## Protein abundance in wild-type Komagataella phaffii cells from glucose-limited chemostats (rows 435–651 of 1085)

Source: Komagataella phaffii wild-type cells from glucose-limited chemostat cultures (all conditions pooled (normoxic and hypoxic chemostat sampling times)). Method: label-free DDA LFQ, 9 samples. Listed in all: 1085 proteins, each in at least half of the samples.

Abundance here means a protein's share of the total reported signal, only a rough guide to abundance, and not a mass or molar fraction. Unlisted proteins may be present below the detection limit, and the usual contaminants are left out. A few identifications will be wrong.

* 26S proteasome regulatory subunit RPN1 (RPN1) — 0.035%
* 3-hydroxyisobutyryl-CoA hydrolase, mitochondrial (EHD3) — 0.034%
* Mrp8p (PP7435_Chr4-0221) — 0.034%
* Elongation factor Tu (TUF1) — 0.034%
* Component of the septin ring, required for cytokinesis (CDC12) — 0.034%
* RNA polymerase II degradation factor 1 (PP7435_Chr1-1994) — 0.034%
* AP-1-like transcription factor (CIN5-1) — 0.034%
* Adenine phosphoribosyltransferase (APT1) — 0.034%
* Nuclear transport (Karyopherin beta) (KAP95) — 0.034%
* N-acetyltransferase domain-containing protein (PP7435_Chr4-0590) — 0.034%
* RNA-binding protein (YRA1) — 0.034%
* Protease B inhibitor 2 (PBI2) — 0.033%
* Cytochrome c1, component of the mitochondrial respiratory chain (CYT1) — 0.033%
* 20S proteasome subunit alpha 7 (PRE10) — 0.033%
* APH domain-containing protein (PP7435_Chr1-1290) — 0.033%
* Heat shock protein with chaperone activity (HSP42) — 0.032%
* Adenylyl cyclase-associated protein (SRV2) — 0.032%
* Glutamate--cysteine ligase (GSH1) — 0.032%
* Phosphoglycerate dehydrogenase (SER3) — 0.032%
* TENA_THI-4 domain-containing protein (PP7435_Chr2-1117) — 0.032%
* cAMP-dependent protein kinase regulatory subunit (BCY1) — 0.032%
* Methionine aminopeptidase 2 (MAP2) — 0.032%
* Aspartyl aminopeptidase 4 (APE4) — 0.032%
* Chaperone of the endoplasmic reticulum lumen (LHS1) — 0.032%
* Transcription initiation factor IIA subunit 2 (TOA2) — 0.032%
* Eukaryotic translation initiation factor 5A (HYP2) — 0.032%
* NADPH oxidoreductase containing flavin mononucleotide (OYE2) — 0.032%
* Peroxisomal fatty acid beta-oxidation pathway (FOX2) — 0.031%
* Pro-apoptotic serine protease NMA111 (NMA111) — 0.031%
* Nicotinamidase (PNC1) — 0.031%
* Aconitate hydratase, mitochondrial (ACO2) — 0.031%
* RuvB-like helicase (RVB1) — 0.031%
* Sterol 24-C-methyltransferase (ERG6) — 0.031%
* Amphiphysin-like lipid raft protein (RVS161-1) — 0.031%
* PKS_ER domain-containing protein (PP7435_Chr1-1573) — 0.03%
* Cytochrome c oxidase subunit 5B (COX5B) — 0.03%
* RuvB-like helicase (RVB2) — 0.03%
* Hydroxyacylglutathione hydrolase (GLO2) — 0.03%
* glucan endo-1,3-beta-D-glucosidase (PP7435_Chr1-1557) — 0.029%
* Glycine cleavage system P protein (GCV2) — 0.029%
* 26S proteasome regulatory subunit (RPN9) — 0.029%
* Thiol peroxidase (AHP1) — 0.029%
* Mitochondrial outer membrane protein OM14 C-terminal domain-containing protein (PP7435_Chr1-1395) — 0.029%
* H/ACA ribonucleoprotein complex subunit CBF5 (CBF5) — 0.029%
* Succinate dehydrogenase [ubiquinone] iron-sulfur subunit, mitochondrial (SDH2) — 0.028%
* Uncharacterized protein (PP7435_Chr4-0320) — 0.028%
* Hsp90 chaperone protein kinase-targeting subunit (CDC37) — 0.028%
* Phosphatidyl synthase (PP7435_Chr2-0441) — 0.028%
* Methylmalonate-semialdehyde dehydrogenase (CoA acylating) (ALD100) — 0.028%
* Rab family GTPase (YPT6) — 0.028%
* Uncharacterized protein (PP7435_Chr4-0673) — 0.028%
* Bifunctional enzyme of the de novo purine nucleotide biosynthesis (ADE5,7) — 0.028%
* ADP-ribosylation factor (ARF1) — 0.028%
* Protein with similarity to human PDCD5 (SDD2) — 0.028%
* Putative kinase (PP7435_Chr2-0323) — 0.028%
* Succinate-semialdehyde dehydrogenase (UGA2) — 0.028%
* FK506-binding protein (FPR3) — 0.028%
* Uncharacterized protein (PP7435_Chr2-1087) — 0.028%
* rRNA 2-O-methyltransferase fibrillarin (NOP1) — 0.027%
* Protein phosphatase PP2A regulatory subunit A (TPD3) — 0.027%
* Trehalose-6-phosphate synthase (TPS1) — 0.027%
* Putative glucanase (SCW10) — 0.027%
* Aminopeptidase (AAP1) — 0.027%
* GTP-binding nuclear protein (GSP1) — 0.027%
* Meiotic sister chromatid recombination protein 1 (PP7435_Chr2-1115) — 0.027%
* Polyphosphate phosphatase (DDP1) — 0.027%
* 2-deoxyglucose-6-phosphate phosphatase 1 (DOG1) — 0.027%
* ATP phosphoribosyltransferase (HIS1) — 0.027%
* Transcriptional activators (RTG2) — 0.027%
* Ribulose-phosphate 3-epimerase (RPE1-1) — 0.026%
* Zinc finger protein (ZPR1) — 0.026%
* Casein kinase II subunit alpha (CKA1) — 0.026%
* 2-enoyl thioester reductase (ETR1) — 0.026%
* Casein kinase II subunit alpha (CKA2) — 0.026%
* Multifunctional fusion protein (PUT2) — 0.026%
* Uncharacterized protein (PP7435_Chr4-0827) — 0.026%
* Acetyl-CoA carboxylase (ACC1) — 0.026%
* 6,7-dimethyl-8-ribityllumazine synthase (RIB4) — 0.026%
* Protein DCG1 (PP7435_Chr1-0467) — 0.026%
* Cell wall synthesis regulation protein (SMI1-1) — 0.026%
* Pro-a-factor processing enzyme (STE23) — 0.026%
* Deoxyhypusine synthase (DYS1) — 0.025%
* D-arabinitol 2-dehydrogenase (ARY100) — 0.025%
* Deoxyuridine 5-triphosphate nucleotidohydrolase (DUT1) — 0.025%
* Cytochrome c oxidase subunit (COX4) — 0.025%
* RRM domain-containing protein (PP7435_Chr2-0304) — 0.025%
* ATP-dependent RNA helicase HAS1 (HAS1) — 0.025%
* Mitochondrial peroxiredoxin with thioredoxin peroxidase activity (PRX1-1) — 0.025%
* Actin-related protein 2/3 complex subunit 3 (ARC18) — 0.025%
* Amidophosphoribosyltransferase (ADE4) — 0.024%
* Pheromone response transcription factor (MCM1) — 0.024%
* Glucosidase 2 subunit alpha (ROT2) — 0.024%
* 25S rRNA maturation and 60S ribosomal subunit assembly involved protein (EBP2) — 0.024%
* 40S ribosomal protein S6 (RPS6A) — 0.024%
* Peptide hydrolase (PP7435_Chr1-0504) — 0.023%
* Cyclin-dependent kinases regulatory subunit (CKS1) — 0.023%
* tRNA pseudouridine synthase 1 (PUS1) — 0.023%
* Putative phosphopantothenoylcysteine synthetase (CAB2) — 0.023%
* S-adenosyl-L-methionine-dependent tRNA: m5C-methyltransferase (NCL1) — 0.023%
* Trehalose-6-P synthase/phosphatase complex subunit (TPS3) — 0.023%
* Mannosyl-oligosaccharide glucosidase (PP7435_Chr3-0073) — 0.023%
* Threonine dehydratase (ILV1) — 0.023%
* Putative phosphomutase (PMU1) — 0.023%
* Valine--tRNA ligase (VAS1) — 0.023%
* Transcriptional regulator (URE2-2) — 0.023%
* Fumarate reductase (OSM1) — 0.023%
* D-amino-acid oxidase (DAO1) — 0.023%
* Clathrin heavy chain (CHC1) — 0.023%
* Serine--tRNA ligase (SES1) — 0.023%
* General transcriptional co-repressor (TUP1) — 0.023%
* Arginine biosynthesis bifunctional protein ArgJ, mitochondrial (ARG7) — 0.022%
* 37S ribosomal protein S9, mitochondrial (MRPS9) — 0.022%
* Translation initiation repressor (SCD6) — 0.022%
* Small COPII coat GTPase SAR1 (SAR1) — 0.022%
* GTP-binding protein of the rho subfamily of Ras-like proteins (RHO1) — 0.022%
* Methylenetetrahydrofolate reductase (MET13-1) — 0.022%
* CCT-beta (CCT2) — 0.022%
* Pyruvate dehydrogenase complex binding protein (PDX1) — 0.022%
* NGG1p interacting factor 3 (PP7435_Chr1-1339) — 0.022%
* Arp2/3 complex 34 kDa subunit (ARC35) — 0.022%
* 26S protease regulatory subunit (RPT3) — 0.022%
* Poly(A+) RNA-binding protein (HRB1) — 0.022%
* Coatomer subunit alpha (COP1) — 0.022%
* Putative X-Pro aminopeptidase (PP7435_Chr1-0368) — 0.022%
* 26S protease regulatory subunit (RPT6) — 0.022%
* Protein required for ubiquitin-mediated protein degradation (DOA1) — 0.022%
* Ubiquitin-binding protein (CUE5) — 0.022%
* Isopentenyl-diphosphate Delta-isomerase (IDI1) — 0.022%
* Eukaryotic peptide chain release factor GTP-binding subunit (SUP35) — 0.022%
* Adaptor protein that links actin to clathrin and endocytosis (SLA2-1) — 0.022%
* Putative alcohol dehydrogenase (ADH601) — 0.021%
* PtdIns4P sensor (VPS74) — 0.021%
* Core Sm protein Sm B, spliceosomal U1, U2, U4, and U5 snRNPs component (SMB1) — 0.021%
* 60S ribosomal protein P1-beta (RPP1B) — 0.021%
* FACT complex subunit POB3 (POB3) — 0.021%
* Actin-related protein 2/3 complex subunit 4 (ARC19) — 0.021%
* 37S ribosomal protein, mitochondrial (MRP4) — 0.021%
* Aquaporin-1 (AQY1) — 0.021%
* Isochorismatase domain-containing protein (PP7435_Chr1-0008) — 0.021%
* Isoamyl acetate-hydrolyzing esterase (IAH1) — 0.021%
* 60S ribosomal protein L42-B (RPL42B) — 0.021%
* RNA-binding G protein effector (SCP160) — 0.021%
* Aspartic proteinase 3 (YPS1-2) — 0.021%
* Selenoprotein O (PP7435_Chr1-0163) — 0.021%
* 6-phosphogluconolactonase-like protein (SOL3) — 0.02%
* ADP-ribosylation factor-binding protein (GGA2) — 0.02%
* Peptidylprolyl isomerase (FPR2) — 0.02%
* Probable electron transfer flavoprotein subunit alpha (AIM45) — 0.02%
* Glutathione synthetase (GSH2) — 0.02%
* Eukaryotic translation initiation factor 3 subunit B (PRT1) — 0.02%
* PCI domain-containing protein (PP7435_Chr2-0126) — 0.02%
* Putative subtilisin-like protease III (YSP3) — 0.02%
* CCT-theta (CCT8) — 0.02%
* Alpha-1,2 mannosyltransferase (KTR1) — 0.02%
* DNA-directed RNA polymerase subunit beta (RPB2) — 0.02%
* Glutamine--tRNA ligase (GLN4) — 0.02%
* Uroporphyrinogen decarboxylase (HEM12) — 0.02%
* Peptide N-acetyl-beta-D-glucosaminyl asparaginase amidase A N-terminal domain-containing protein (PP7435_Chr4-0380) — 0.02%
* Eukaryotic translation initiation factor 3 subunit G (TIF35) — 0.02%
* Phosphoribosylformylglycinamidine synthase (ADE6) — 0.02%
* Proline--tRNA ligase (PP7435_Chr1-0710) — 0.02%
* PH domain-containing protein (PP7435_Chr2-1051) — 0.019%
* GTPase involved in G-protein signaling (RAS1) — 0.019%
* Translation initiation factor 4B (eIF-4B) (TIF3) — 0.019%
* Mannosyl-oligosaccharide glucosidase (CWH41) — 0.019%
* Protein involved in transcription initiation at TATA-containing promoters (BDF1) — 0.019%
* ATP synthase subunit delta, mitochondrial (ATP16) — 0.019%
* Epimerase domain-containing protein (PP7435_Chr3-0507) — 0.019%
* Phospho-2-dehydro-3-deoxyheptonate aldolase (ARO3-1) — 0.019%
* Lsm (Like Sm) protein involved in RNA processing (LSM7) — 0.019%
* Twinfilin, highly conserved actin monomer-sequestering protein (TWF1) — 0.019%
* 26S protease regulatory subunit (RPT4) — 0.019%
* Eukaryotic translation initiation factor 3 subunit C (NIP1) — 0.019%
* Kynurenine aminotransferase (BNA3) — 0.019%
* ATP synthase subunit d, mitochondrial (ATP7) — 0.019%
* Phenylalanine--tRNA ligase (FRS1) — 0.019%
* RNA helicase (DBP2) — 0.019%
* Alpha-mannosidase (AMS1) — 0.019%
* Protein involved in RNA polymerase II transcription (SPN1) — 0.019%
* Delta-aminolevulinic acid dehydratase (HEM2) — 0.018%
* Component of the septin ring, required for cytokinesis (CDC11) — 0.018%
* Sorbitol dehydrogenase (SOR1) — 0.018%
* MHD domain-containing protein (PP7435_Chr3-0314) — 0.018%
* 37S ribosomal protein S5, mitochondrial (MRPS5) — 0.018%
* Phenylalanine--tRNA ligase (FRS2) — 0.018%
* Casein kinase II subunit beta (CKB2) — 0.018%
* UBX domain-containing protein 5 (UBX5) — 0.018%
* 26S proteasome regulatory subunit RPN2 (RPN2) — 0.018%
* 26S proteasome regulatory subunit (RPN3) — 0.018%
* Cap-associated protein CAF20 (PP7435_Chr1-0180) — 0.018%
* 26S proteasome regulatory subunit (RPN5) — 0.018%
* Uncharacterized protein (PP7435_Chr3-0386) — 0.018%
* Casein kinase II subunit beta (CKB1) — 0.017%
* Mannan endo-1,6-alpha-mannosidase (DCW1) — 0.017%
* Acid phosphatase involved in the non-vesicular transport of sterols (DET1) — 0.017%
* Aspartate--tRNA ligase, mitochondrial (MSD1) — 0.017%
* RNA-binding protein (THO1) — 0.017%
* Pentafunctional AROM polypeptide (ARO1) — 0.017%
* Sphingolipid C9-methyltransferase (LMT1) — 0.017%
* DUF1014-domain-containing protein (PP7435_Chr3-0133) — 0.017%
* RSC chromatin remodeling complex component (RSC8) — 0.017%
* Coatomer subunit epsilon (SEC28) — 0.017%
* Actin-related protein 2/3 complex subunit (ARC40) — 0.017%
* Eukaryotic translation initiation factor 3 subunit J (HCR1) — 0.017%
* 60S ribosomal protein L9-A (RPL9A) — 0.017%
* Trimethyllysine dioxygenase (TML1) — 0.017%
* D-serine dehydratase (DSD1) — 0.017%
* Calnexin (CNE1) — 0.017%
* FAA_hydrolase domain-containing protein (PP7435_Chr1-0474) — 0.016%
* Putative 2-aminoadipate transaminase (PP7435_Chr1-1384) — 0.016%
* Vesicle-associated membrane protein (SCS2) — 0.016%
* Translation initiation factor 2 subunit alpha (SUI2) — 0.016%
* Beta-1,6 glucan biosynthesis protein (KRE5-1) — 0.016%
* Glutamine--fructose-6-phosphate transaminase (isomerizing) (GFA1) — 0.016%
* Glutamate--tRNA ligase (GUS1) — 0.016%
* Transcription initiation factor IIA large subunit (TOA1) — 0.016%
* Eukaryotic translation initiation factor 2A (PP7435_Chr2-0060) — 0.016%